FAM185A, Family with sequence similarity 185 member A in Sus scrofa

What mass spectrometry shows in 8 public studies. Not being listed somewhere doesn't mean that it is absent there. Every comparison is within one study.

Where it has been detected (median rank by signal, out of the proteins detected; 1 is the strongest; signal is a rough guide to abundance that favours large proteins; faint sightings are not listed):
left atrium: rank 2200 of 5200 (1 study)
right atrium: rank 2300 of 5200 (1 study)
heart: rank 1600 of 2400 (1 study)
right ventricle: rank 2400 of 5000 (1 study)
anterior pituitary cells: rank 2700 of 6400 (1 study)
heart left ventricle: rank 2200 of 3500 (1 study)
left ventricle: rank 3200 of 5000 (1 study)
pancreas: rank 4100 of 6500 (2 studies, 3500 to 4700)
pituitary gland: rank 4200 of 6400 (1 study)
pancreatic ductal organoids: rank 4800 of 8300 (1 study)